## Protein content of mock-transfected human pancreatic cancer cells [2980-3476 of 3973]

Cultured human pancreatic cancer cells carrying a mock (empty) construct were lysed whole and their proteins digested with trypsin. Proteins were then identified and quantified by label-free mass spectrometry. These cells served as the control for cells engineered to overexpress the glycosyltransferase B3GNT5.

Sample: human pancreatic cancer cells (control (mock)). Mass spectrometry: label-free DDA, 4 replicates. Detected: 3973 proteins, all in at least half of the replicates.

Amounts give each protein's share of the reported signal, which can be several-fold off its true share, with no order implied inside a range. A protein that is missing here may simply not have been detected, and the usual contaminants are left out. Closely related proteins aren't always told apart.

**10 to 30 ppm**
- AACS
- ABHD5
- ACAP2
- ACBD3
- ADAM9
- ADD3
- AGO2
- AIDA
- ALG9
- ANKRD11
- ANO10
- ARF5
- ARFIP1
- ARL1
- ATPAF2
- ATXN2
- BBX
- BTF3
- C2CD5
- CAPN7
- CARHSP1
- CARM1
- CASP3
- CCDC106
- CCNK
- CDYL
- CETN2
- CHAF1A
- CLCN3
- CNRIP1
- COMT
- COX15
- DAXX
- DCAF7
- DCP2
- DCTD
- DHDDS
- DIAPH1
- EFHD2
- EIF3K
- ELOC
- ENDOG
- EOGT
- EPDR1
- EPN2
- EXOC2
- FAH
- FBXW11
- FHOD1
- FLII
- FN3K
- FNDC3B
- FTL
- GIPC1
- GLE1
- GOLT1B
- GOSR2
- GPD1L
- GPSM1
- GTF2H2
- HAT1
- HDHD3
- HEBP1
- HGS
- IFIT3
- INTS8
- KDM3B
- KDSR
- LPCAT1
- MARCKS
- MCL1
- MCUR1
- MECR
- MED1
- MED14
- MEF2D
- METTL15
- MGA
- MRE11
- MRM2
- MTAP
- MUL1
- MYADM
- NDUFB8
- NELFE
- NHLRC2
- NOB1
- NOMO1
- NRDC
- NSD2
- NSMCE2
- NUTF2
- OXSM
- PAFAH1B2
- PAFAH1B3
- PAX9
- PCYT2
- PDLIM5
- PDP1
- PHYH
- PI4KA
- PMVK
- POM121
- PPP1CC
- PPP5C
- PRKAA1
- PTPA
- RAB11FIP1
- RAB39B
- RAB3GAP2
- RAP1A
- RBPMS
- RFT1
- RFX5
- RIC8A
- RPP40
- SARM1
- SBDS
- SDF2
- SELENOS
- SENP1
- SEPHS1
- SIAE
- SLC12A7
- SMARCE1
- SNX12
- SNX3
- SP3
- SUGP1
- TEFM
- THUMPD1
- THYN1
- TIA1
- TMEM11
- TOE1
- TOP3B
- TRAPPC8
- TTC9C
- TUBB2A
- TUBB3
- UCHL1
- URB2
- VTI1A
- WFS1
- ZC3H4
- ZNF629
- ZNF644

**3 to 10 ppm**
- A8MVJ9 (Putative histone PARylation factor 1-like)
- AARSD1
- ABCB8
- ABCF1
- ABHD15
- ABI2
- ACOT8
- ADCK1
- ADK
- AKR1A1
- ALS2
- AMFR
- ANAPC1
- ANKLE2
- ARFGAP1
- ARFGAP2
- ARFGAP3
- ARMC1
- ARPC5
- ASF1A
- ASXL1
- ATP11B
- ATP2B4
- ATP2C1
- AUH
- B4GALNT1
- BCORL1
- BLVRA
- BOLA2
- BORCS6
- BRCC3
- BRD2
- BRD3
- BRD8
- BRMS1
- BTAF1
- C8orf82
- CADM4
- CASP8
- CCDC8
- CDC123
- CDC42EP1
- CDCA5
- CDK16
- CERS5
- CFH
- CHAF1B
- CHMP2B
- CHST14
- CKAP2
- CMBL
- CNNM1
- CNOT11
- CNPY2
- COMMD4
- COPS7A
- COQ7
- CPT1C
- CTDP1
- CUL7
- CUSTOS
- CUX1
- CXADR
- CXXC1
- CYBRD1
- DCK
- DCTN3
- DDX20
- DENR
- DGUOK
- DHX38
- DIPK2A
- DLG3
- DNAH5
- DNAJB4
- DNAJB6
- DNAJC7
- DSE
- DTD1
- DTX3L
- DUSP3
- DVL2
- DYNLL2
- EDEM3
- EDF1
- EIF2D
- EIF4ENIF1
- ELMO2
- EMC6
- EML2
- EP300
- EPS15L1
- ERCC2
- ESS2
- EXOC5
- F10
- FAM210A
- FBXO11
- FBXO22
- FCGRT
- FUT11
- FYTTD1
- FZD2
- GALNT1
- GALNT4
- GBE1
- GDE1
- GGCT
- GHDC
- GLT8D1
- GMDS
- GOLGA4
- GOLGA7
- GSTM1
- GSTM2
- GTF2H1
- GULP1
- GYG1
- HDGFL3
- HERC5
- HIRA
- HMBS
- HMG20B
- HOXB9
- HSPA14
- IFITM2
- IFRD1
- INTS11
- INTS14
- IPO8
- KAT2A
- KAT6A
- KDM1B
- KDM2B
- KIAA1191
- KIF14
- KIRREL1
- LACTB
- LAMTOR2
- LDB1
- LDLR
- LGR4
- LIN28B
- LLGL1
- LMF2
- LPP
- LRRC8A
- LSG1
- LSM14B
- LYPLA2
- MAP2K6
- MAPRE2
- MCMBP
- MCRIP1
- MED15
- MED27
- MEPCE
- METTL16
- METTL8
- MFF
- MFN1
- MGST3
- MICU2
- MMGT1
- MORC1
- MRPL50
- MRPS33
- MSL1
- MSRB2
- MTNAP1
- MTRF1
- MYL9
- MYO9B
- NAGLU
- NCDN
- NDUFAF5
- NEDD1
- NFKB1
- NFYC
- NGRN
- NIPBL
- NKTR
- NMT1
- NOL12
- NOTCH2
- NRBP1
- NRF1
- NSMCE1
- NSMCE4A
- NT5DC1
- NUDT12
- NUP42
- ODF2
- OGT
- OPLAH
- ORC6
- OSBPL9
- PARD6B
- PARL
- PARP14
- PBX2
- PCID2
- PDHA2
- PDSS2
- PDXK
- PEF1
- PGLS
- PGS1
- PHAX
- PLCB3
- PLEKHA4
- PLXNA1
- PNPLA4
- PNPLA8
- POFUT2
- POLR1F
- POLR2C
- POMGNT2
- PON2
- PPIH
- PPM1B
- PPP2R2A
- PREP
- PRKRA
- PROS1
- PSMG1
- PSMG3
- PTBP3
- PTER
- PTPMT1
- PTPN2
- PURB
- PYGB
- QDPR
- RAB29
- RAB33B
- RAB39A
- RAB3D
- RAB3GAP1
- RAB43
- RAB4A
- RAF1
- RB1
- RBM33
- RBM6
- RELA
- RHOC
- RIGI
- RPP38
- SALL4
- SCD5
- SEC11C
- SEC24C
- SFXN2
- SGTA
- SH3BP1
- SIN3B
- SIRT1
- SIRT3
- SLC12A4
- SLC25A32
- SLC25A40
- SLC30A5
- SLC35E1
- SMARCD1
- SMPD2
- SMS
- SNX17
- SORT1
- SPATA20
- SPECC1
- SQOR
- SREK1
- SRI
- STARD3NL
- STIM2
- STK24
- STK3
- STRN3
- STUB1
- STX5
- STXBP2
- SYNE2
- SYNGR1
- SYNGR3
- TAF1
- TAF2
- TAF6
- TAF6L
- TAOK1
- TAOK2
- TBC1D15
- TBCE
- TCEAL4
- TCF25
- TERF2IP
- THAP11
- TIGAR
- TLK2
- TMA16
- TMEM167A
- TMEM181
- TMEM245
- TMEM87A
- TMUB1
- TP53RK
- TPM1
- TPM2
- TRIM41
- TRIP12
- TRPM4
- TTC19
- TTC27
- TUBA1C
- TXN2
- UBE2Q1
- UBE4B
- UBXN6
- UIMC1
- UNC119B
- UNG
- UPF2
- UPP1
- UROD
- USP9X
- VAMP3
- VBP1
- VKORC1L1
- VPS36
- VPS72
- VTA1
- WASL
- WDFY1
- WDR13
- WDR26
- WDR59
- YEATS4
- YIPF6
- YTHDC2
- ZC3H15
- ZCCHC3
- ZDHHC13
- ZFP62
- ZNF148
- ZNF24
- ZNF346
- ZNF362
- ZNF592
- ZNF787
- ZNF800